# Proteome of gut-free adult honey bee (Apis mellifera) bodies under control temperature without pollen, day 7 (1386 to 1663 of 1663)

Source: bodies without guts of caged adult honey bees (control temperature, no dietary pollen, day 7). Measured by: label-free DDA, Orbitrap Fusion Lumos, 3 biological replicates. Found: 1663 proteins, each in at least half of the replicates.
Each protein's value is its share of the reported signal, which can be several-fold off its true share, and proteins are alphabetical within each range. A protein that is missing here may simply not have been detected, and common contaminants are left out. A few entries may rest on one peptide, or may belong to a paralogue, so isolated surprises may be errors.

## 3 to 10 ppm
gene	accession	protein
100577408	A0A7M7SPQ2	Leukocyte elastase inhibitor
102655272	A0A7M7GU88	NHP2-like protein 1
102656107	A0A7M7GVV7	Immunoglobulin-binding protein 1
406146	A0A7M7MTB6	Hyaluronidase
409258	A0A7M7R5N5	Eukaryotic translation initiation factor 3 subunit I
409454	A0A7M7GVG1	Glucose-induced degradation protein 8 homolog isoform X1
409457	A0A7M7R5E8	EIF-2-alpha kinase activator GCN1
409531	A0A7M7R789	NECAP-like protein CG9132 isoform X1
409558	A0A7M7GVZ7	Polyadenylate-binding protein 2-B
409863	A0A7M7TF33	Ras-related protein Rab-21
410115	A0A7M7TF48	Actin-related protein 3
410341	A0A7M7LNW5	Pseudouridylate synthase RPUSD2
410539	A0A7M7TF36	5'-nucleotidase
410883	A0A7M7R537	Charged multivesicular body protein 6
410897	A0A7M7R6R8	Coiled-coil domain-containing protein 124
411091	A0A7M7GAT6	RNA-binding protein 34
411172	A0A7M7R5B2	Cell division cycle protein 27 homolog
411230	A0A7M7GUG2	Zinc finger protein ZPR1
411304	A0A7M7R894	Reticulon-4-interacting protein 1, mitochondrial
411691	A0A7M7R590	Phosphotriesterase-related protein isoform X1
412367	A0A7M7R8H8	Large ribosomal subunit protein uL15m
412473	A0A7M7R8K5	39S ribosomal protein L28, mitochondrial
412678	A0A7M7R7S9	Citrate transport protein
412816	A0A7M7GXH1	Syntaxin-7
413006	A0A7M7LRE6	Leucine-rich repeat flightless-interacting protein 2 isoform X1
413299	A0A7M7TFG4	Proteasomal ubiquitin receptor ADRM1 homolog
413486	A0A7M7R711	Cytochrome b5
413655	A0A7M7R8M7	3-oxoacyl-[acyl-carrier-protein] synthase
413774	A0A7M7R6V6	Large ribosomal subunit protein uL29m
413794	A0A7M7RAY8	Translin
413835	A0A7M7RB00	RNA-binding protein 1 isoform X1
551321	A0A7M7RAB1	Large ribosomal subunit protein mL44
551538	A0A7M7GVV0	Lysine--tRNA ligase
552138	A0A7M7TFU3	Ras-related C3 botulinum toxin substrate 1
552159	A0A7M7RAN4	Protein LZIC
552260	A0A7M7H5P2	U6 snRNA-associated Sm-like protein LSm1
552526	A0A7M7GPK0	Small ribosomal subunit protein mS40
552624	A0A7M7RDH4	Asparagine-rich protein
552629	A0A7M7GMT3	Extracellular superoxide dismutase
552635	A0A7M7TFX8	ferroxidase
724239	A0A7M7G1I2	Kynurenine/alpha-aminoadipate aminotransferase, mitochondrial
724365	A0A7M7FXI0	Late endosomal/lysosomal adaptor and MAPK and MTOR activator 4
725196	A0A7M7LLZ0	peptidyl-tRNA hydrolase
725538	A0A7M7FZJ5	28S ribosomal protein S28, mitochondrial
726617	A0A7M7LQE6	39S ribosomal protein L48, mitochondrial
726816	A0A7M7GSC8	RuvB-like helicase
COX1	A0A7T7Z7M2	Cytochrome c oxidase subunit 1
LOC100576088	A0A7M7MWG9	28S ribosomal protein S23, mitochondrial
LOC100576514	A0A7M7M0K2	FAST kinase domain-containing protein 4
LOC100576547	A0A7M7MLH7	Glucose dehydrogenase
LOC100577901	A0A7M7LN39	Uncharacterized protein LOC100577901
LOC102655284	A0A7M7GZY7	Uncharacterized protein LOC102655284
LOC406139	A0A7M7L0G7	Ankyrin-3
LOC408420	A0A7M7IJV1	RING finger protein nhl-1 isoform X2
LOC408685	A0A7M7L0Z1	Inner centromere protein isoform X20
LOC408882	A0A7M7GXI3	Septin
LOC409129	A0A7M7TEY7	Small ribosomal subunit protein uS10m
LOC409990	A0A7M7GEC3	Coatomer subunit beta'
LOC410078	A0A7M7LSI9	Echinoderm microtubule-associated protein-like 2 isoform X1
LOC410142	A0A7M7SPV9	RILP-like protein homolog isoform X2
LOC411864	A0A7M7IG95	Chaoptin
LOC412198	A0A7M7ISX2	UDP-glucose:glycoprotein glucosyltransferase isoform X1
LOC412212	A0A7M7GQU6	Apoptosis-inducing factor 1, mitochondrial
LOC412282	A0A7M7TFB6	leucine--tRNA ligase
LOC412508	A0A7M7GU02	Nucleoprotein TPR
LOC412763	A0A7M7IJP0	Cardiomyopathy-associated protein 5 isoform X1
LOC412828	A0A7M7R8S6	Ubiquitin carboxyl-terminal hydrolase MINDY
LOC413001	A0A7M7GXP4	Extended synaptotagmin-1 isoform X1
LOC413142	A0A7M7IP94	Protein sarah
LOC413190	A0A7M7R8N6	Calcium-dependent protein kinase 4
LOC413542	A0A7M7GWU4	polyribonucleotide nucleotidyltransferase
LOC413670	A0A7M7GYM5	Uncharacterized F-box/LRR-repeat protein C02F5.7 isoform X1
LOC413980	A0A7M7R9K9	CD109 antigen
LOC413989	A0A7M7RA01	Large ribosomal subunit protein mL46
LOC550656	A0A7M7TFQ2	Splicing factor U2AF subunit
LOC551252	A0A7M7R7D3	Tropomyosin
LOC551561	A0A7M7GS28	Poly(A) RNA polymerase, mitochondrial isoform X1
LOC551725	A0A7M7L3C6	Importin-7
LOC552228	A0A7M7RCZ8	Renin receptor isoform X1
LOC552384	A0A7M7MNQ3	COP9 signalosome complex subunit 3
LOC552814	A0A7M7SQZ1	Activating signal cointegrator 1 complex subunit 3 isoform X1
LOC724879	A0A7M7FYD8	Methionine aminopeptidase
LOC725039	A0A7M7GYW5	Eukaryotic translation initiation factor 4E-binding protein 1
LOC725395	A0A7M7SS21	Bifunctional glutamate/proline--tRNA ligase
LOC725783	A0A7M7GTZ7	SET domain-containing protein SmydA-8 isoform X1
LOC725883	A0A7M7GNU1	Guanine nucleotide-binding protein subunit gamma-1
LOC726147	A0A7M7GSB3	Peflin isoform X1
LOC726189	A0A7M7IHG0	Protein obstructor-E
LOC727582	A0A7M7GTS4	Tryptophan--tRNA ligase, cytoplasmic
LOC727630	A0A7M7SQF7	V-type proton ATPase subunit a

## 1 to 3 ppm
gene	accession	name
100577699	A0A7M7GAN9	5-formyltetrahydrofolate cyclo-ligase
100578879	A0A7M7GAV7	Protein CASC3
102654737	A0A7M7GRA8	Peptide deformylase
102656890	A0A7M7R673	Thioredoxin domain-containing protein 17
406098	A0A7M7L475	Translation initiation factor 2 isoform X1
406105	A0A7M7MTD4	Carboxylic ester hydrolase
408349	A0A7M7GYT5	Mitochondrial inner membrane protein OXA1L
408696	A0A7M7RB67	Uncharacterized protein LOC408696
409023	A0A7M7R300	Methylthioribose-1-phosphate isomerase
409024	A0A7M7GN82	Tropomodulin isoform X1
409045	A0A7M7GW93	Transcription elongation regulator 1 isoform X1
409320	A0A7M7R3J8	Leucine carboxyl methyltransferase 1
409494	A0A7M7R3E0	Methylglutaconyl-CoA hydratase, mitochondrial
409544	A0A7M7R5E0	RuvB-like helicase
409755	A0A7M7R646	Beta-parvin
409846	A0A7M7R5P8	GMP synthase (glutamine-hydrolyzing)
410023	A0A7M7R4A0	Persulfide dioxygenase ETHE1, mitochondrial
410165	A0A7M7GAQ2	RNA-binding protein Nova-1 isoform X1
410218	A0A7M7R4J4	Signal peptidase complex subunit 2
410607	A0A7M7GV48	Charged multivesicular body protein 3
410763	A0A7M7LQ58	Deoxyhypusine hydroxylase
411167	A0A7M7R6Y6	Cysteine--tRNA ligase, cytoplasmic
411366	A0A7M7TFB9	Uncharacterized protein LOC411366
411372	A0A7M7R5G2	Glutathione synthetase
411677	A0A7M7R5P0	Mitochondrial pyruvate carrier
411816	A0A7M7R8J4	Dynein light intermediate chain
411890	A0A7M7R8L1	Nucleolysin TIAR
411909	A0A7M7R5V8	Ran GTPase-activating protein 1 isoform X1
412067	A0A7M7TFF4	Cysteine and histidine-rich domain-containing protein
412082	A0A7M7R5I9	Ubiquinone biosynthesis O-methyltransferase, mitochondrial
412330	A0A7M7GUC6	Ubiquitin-conjugating enzyme E2 H
412342	A0A7M7G954	Cyclin-Q
412467	A0A7M7R851	Bifunctional purine biosynthesis protein ATIC
412511	A0A7M7LQY8	Importin subunit alpha
413053	A0A7M7R6L9	Serine-threonine kinase receptor-associated protein
413139	A0A7M7GW29	Phenylalanine--tRNA ligase, mitochondrial
413450	A0A7M7R6Z8	Sorting and assembly machinery component 50 homolog
413742	A0A7M7R9V1	Signal transducer and activator of transcription
413796	A0A7M7R9W2	Methionine--tRNA ligase, cytoplasmic
413928	A0A7M7R7D6	39S ribosomal protein L13, mitochondrial
413935	A0A7M7GVE0	Nucleolar protein 58
494501	A0A7M7MSK9	Troponin C type IIb isoform X1
550673	A0A7M7R8Y0	Inosine-5'-monophosphate dehydrogenase
550854	A0A7M7R715	Protein PBDC1
550886	A0A7M7LPU2	Atlastin
551227	A0A7M7RDV5	Trans-Golgi network integral membrane protein 2 isoform X1
551337	A0A7M7IGE5	Flotillin-1 isoform X5
551486	A0A7M7GTI9	Serine/threonine-protein phosphatase 6 regulatory subunit 3 isoform X1
551784	A0A7M7R879	Arp2/3 complex 34 kDa subunit
551901	A0A7M7LTK0	eIF-4F 25 kDa subunit
551960	A0A7M7LKB0	Eukaryotic translation initiation factor 3 subunit K
552295	U3KR34	Translocon-associated protein subunit gamma
552315	A0A7M7RAR0	Ubiquitin-like-conjugating enzyme ATG3
552336	A0A7M7RBP7	UBX domain-containing protein 1
552361	A0A7M7LMF0	Congested-like trachea protein isoform X1
552448	A0A7M7RAD4	ADP-ribosylation factor-like protein 8B-A
552452	A0A7M7GNT1	Interleukin enhancer-binding factor 2 homolog isoform X1
552492	A0A7M7RBQ9	Dual specificity protein phosphatase
552586	A0A7M7TFX3	Cytochrome c oxidase assembly factor 7 homolog
552656	A0A7M7R906	Large ribosomal subunit protein mL45
552744	A0A7M7GU63	ATP-binding cassette sub-family B member 10, mitochondrial
724481	A0A7M7H251	Uncharacterized protein LOC724481 isoform X1
725460	A0A7M7ML60	Hemicentin-1 isoform X1
725572	A0A7M7FYX7	Ribonuclease kappa-B
725747	A0A7M7G2H4	Biogenesis of lysosome-related organelles complex 1 subunit 7
725796	A0A7M7H2U4	palmitoyl-protein hydrolase
725797	A0A7M7LK88	NADH dehydrogenase [ubiquinone] 1 beta subcomplex subunit 3
725957	A0A7M7GX76	Krueppel homolog 2
726009	A0A7M7FXY4	Malignant T-cell-amplified sequence 1 homolog
726336	A0A7M7FZ10	Splicing factor 3B subunit 2
726653	A0A7M7LKQ8	Mitochondrial import inner membrane translocase subunit TIM14 isoform X2
727222	A0A7M7GAY1	Serine/threonine-protein phosphatase 4 regulatory subunit 2
AChE-1	A0A087ZWF0	Carboxylic ester hydrolase
D3XL69	D3XL69	Uncharacterized protein
EF-1a-F1	A0STQ6	Elongation factor 1-alpha
FAR1	D9MWM7	Fatty acyl-CoA reductase
LOC100577000	A0A7M7G9H1	Eukaryotic translation elongation factor 1 epsilon-1
LOC100578680	A0A7M7MH80	Uncharacterized protein LOC100578680 isoform X1
LOC100578725	A0A7M7GDI4	Late endosomal/lysosomal adaptor and MAPK and MTOR activator 5
LOC100578909	A0A7M7IH56	Procollagen-lysine,2-oxoglutarate 5-dioxygenase 3 isoform X3
LOC102655407	A0A7M7MQH4	RNA helicase
LOC102655673	A0A7M7GY69	Mitochondrial import inner membrane translocase subunit Tim16
LOC102655971	A0A7M7H180	5'-nucleotidase domain-containing protein 1
LOC107964964	A0A7M7MP34	Uncharacterized protein LOC107964964
LOC107965192	A0A7M7IPN1	Coatomer subunit epsilon
LOC107965288	A0A7M7MQP1	Probable protein BRICK1-B
LOC113218568	A0A7M7SPM6	Protein yellow-like
LOC408464	A0A7M7IQI1	Protein HGV2
LOC408536	A0A7M7IMZ9	Angiotensin-converting enzyme
LOC408742	A0A7M7R2S6	Fatty-acid amide hydrolase 2-B
LOC408785	A0A7M7MKE2	Protein-L-isoaspartate O-methyltransferase
LOC408952	A0A7M7GR77	Oxysterol-binding protein 1 isoform X1
LOC409109	A0A7M7IKW7	Uncharacterized protein LOC409109
LOC409143	A0A8U1GQ41	Venom serine protease 34
LOC409228	A0A7M7MW32	Scavenger receptor class B member 1
LOC409260	A0A7M7R387	Epidermal retinol dehydrogenase 2 isoform X1
LOC409274	A0A7M7R6T3	Rab11 family-interacting protein 4 isoform X1
LOC409560	A0A7M7MKE6	Eukaryotic translation initiation factor 4B
LOC409882	A0A7M7IFT7	Oxidation resistance protein 1
LOC410096	A0A7M7L922	Glutathione hydrolase 1 proenzyme isoform X1
LOC410187	A0A7M7TF51	Esterase E4
LOC410323	A0A7M7SR44	Dynein heavy chain 7, axonemal isoform X3
LOC410398	A0A7M7SRB1	Insulin-like growth factor 2 mRNA-binding protein 1 isoform X1
LOC410403	A0A7M7R4B7	Proteasome activator complex subunit 3
LOC410408	A0A7M7MSS9	CAD protein isoform X1
LOC410585	A0A7M7LRC9	DE-cadherin isoform X1
LOC410725	A0A7M7H4W5	Uncharacterized protein LOC410725 isoform X1
LOC410793	A0A7M7GX17	Uncharacterized protein LOC410793
LOC411053	A0A7M7GNP3	Cubilin
LOC411154	A0A7M7L7W3	Eukaryotic translation initiation factor 4 gamma 2
LOC411202	A0A7M7R7R4	1,5-anhydro-D-fructose reductase
LOC411307	A0A7M7R5F3	Mitochondrial enolase superfamily member 1
LOC411696	A0A7M7LPK4	GDP-mannose 4,6-dehydratase
LOC412103	A0A7M7L661	Transport and Golgi organization protein 1 isoform X1
LOC412148	A0A7M7GLL7	Ras suppressor protein 1 isoform X1
LOC412180	A0A7M7R8S7	Septin
LOC412749	A0A7M7MP61	Iron-sulfur clusters transporter ABCB7, mitochondrial
LOC412824	A0A7M7GNV0	Golgi phosphoprotein 3 homolog sauron
LOC413043	A0A7M7MKM0	UDP-glucuronosyltransferase 1-3
LOC413669	A0A7M7L6E8	Protein lap4 isoform X1
LOC413674	A0A7M7LN92	Protein BCCIP homolog
LOC413680	A0A7M7MRN5	Epsin-2 isoform X1
LOC413931	A0A7M7SS08	Dynactin subunit 1
LOC413995	A0A7M7GR74	Sensory neuron membrane protein 1 isoform X1
LOC550745	A0A7M7L8J4	NEDD8-activating enzyme E1 regulatory subunit
LOC551397	A0A7M7R7P3	28S ribosomal protein S18a, mitochondrial
LOC551530	A0A7M7MXH7	U5 small nuclear ribonucleoprotein 200 kDa helicase
LOC551700	A0A7M7IL44	Pseudouridylate synthase 1 homolog
LOC552023	A0A7M7L5D1	guanylate kinase
LOC552055	A0A7M7RAI9	Nardilysin isoform X1
LOC552229	A0A7M7IPH8	Carboxylic ester hydrolase
LOC552556	A0A7M7R8W9	Arginase
LOC552569	A0A7M7GQK9	Atypical kinase COQ8B, mitochondrial isoform X1
LOC552707	A0A7M7MSP7	Protein CDV3 homolog
LOC552768	A0A7M7RC16	phenylalanine--tRNA ligase
LOC724162	A0A7M7GNL7	28S ribosomal protein S9, mitochondrial
LOC724703	A0A7M7FZ02	Modular serine protease
LOC724718	A0A7M7MNB0	xanthine dehydrogenase
LOC724959	A0A7M7MSI3	WASH complex subunit 2
LOC725041	A0A7M7FZE7	Leucine-rich repeat-containing protein 15
LOC725068	A0A7M7L8C8	Dynein heavy chain, cytoplasmic
LOC725266	A0A7M7L1H4	Oligosaccharyltransferase complex subunit
LOC725273	A0A7M7LKF0	Uncharacterized protein LOC725273 isoform X1
LOC725329	A0A7M7FYG3	UPF0489 protein C5orf22 homolog isoform X1
LOC725486	A0A7M7MNC8	2',5'-phosphodiesterase 12
LOC725551	A0A7M7L1Y4	High mobility group protein DSP1
LOC725733	A0A7M7GJK0	Uncharacterized protein C14orf119
LOC726054	A0A7M7MH65	Transport and Golgi organization 2 homolog
LOC726444	A0A7M7MNC0	Ectonucleoside triphosphate diphosphohydrolase 5
LOC726737	A0A7M7FZB3	acid phosphatase
LOC726750	A0A7M7GTK9	Fibroin heavy chain isoform X1
P85831	P85831	Prohormone-4

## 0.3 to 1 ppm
gene	accession	protein
100577876	A0A7M7IPN7	Viral IAP-associated factor homolog
408650	A0A7M7R5F9	Inositol oxygenase
408794	A0A7M7R4Q3	ATP-dependent RNA helicase
409279	A0A7M7TEW7	Cullin-4A
409404	A0A7M7R5T1	Aminoacyl tRNA synthase complex-interacting multifunctional protein 2 isoform X1
409444	A0A7M7L761	AMP deaminase
409550	A0A7M7GRD1	Eukaryotic translation initiation factor 3 subunit D
410492	A0A7M7GTV9	Cytochrome P450 9e2
411858	A0A7M7TFE4	ATPase family AAA domain-containing protein 1-B
412020	A0A7M7TFA5	Acyl-coenzyme A oxidase
413120	A0A7M7GNX4	DnaJ homolog subfamily B member 12
551235	A0A7M7GYE0	ATP-binding cassette sub-family E member 1
551410	A0A7M7GSE9	COP9 signalosome complex subunit 5
552051	A0A7M7IM62	Dolichyl-diphosphooligosaccharide--protein glycosyltransferase 48 kDa subunit
552273	A0A7M7R8M8	Phosphoribosyl pyrophosphate synthase-associated protein 2
552323	A0A7M7TG13	Signal recognition particle 14 kDa protein
552523	A0A7M7TFX0	Serine racemase
552816	A0A7M7M5L3	Vesicular integral-membrane protein VIP36 isoform X1
724153	A0A7M7GP08	Yellow-h isoform X1
725400	A0A7M7LIE1	4-hydroxyphenylpyruvate dioxygenase
726981	A0A7M7G381	Circadian clock-controlled protein
LOC100577675	A0A7M7GX79	Trifunctional purine biosynthetic protein adenosine-3
LOC100578266	A0A7M7GSJ7	deoxyhypusine synthase
LOC113218524	A0A7M7SPD1	Large ribosomal subunit protein mL39
LOC408623	A0A7M7MS69	Endophilin-A
LOC409839	A0A7M7R480	DNA helicase
LOC409945	A0A7M7R6A3	Aspartate--tRNA ligase, cytoplasmic
LOC412362	A0A7M7L3U1	Glucose 1,6-bisphosphate synthase isoform X1
LOC412623	A0A7M7GTI5	Transmembrane protein 94 isoform X1
LOC550663	A0A7M7TFK2	Cytokine-like nuclear factor N-PAC
LOC550956	A0A7M7H0Z5	ATP-dependent (S)-NAD(P)H-hydrate dehydratase
LOC552286	A0A7M7LRT4	Acetyl-CoA carboxylase isoform X1
LOC724738	A0A7M7GV90	Bis(5'-adenosyl)-triphosphatase enpp4 isoform X1
LOC724927	A0A7M7L2L1	Importin-5
LOC726044	A0A7M7L8V0	Unconventional myosin-XVIIIa isoform X1

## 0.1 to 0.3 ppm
symbol	accession	protein_name
LOC725409	A0A7M7L6T0	5'-nucleotidase